NSUN2 – tRNA (cytosine(34)-C(5))-methyltransferase, Equus caballus

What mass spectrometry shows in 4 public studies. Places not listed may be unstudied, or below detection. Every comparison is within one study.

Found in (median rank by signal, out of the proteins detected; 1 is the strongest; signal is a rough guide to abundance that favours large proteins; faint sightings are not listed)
• myofibroblasts — rank 1300 of 3200 (1 study)
• articular cartilage — rank 1900 of 3000 (1 study)
• right atrium — rank 2000 of 3000 (1 study)
• left atrium — rank 2100 of 3100 (1 study)
• superficial digital flexor tendon — rank 2900 of 4600 (1 study)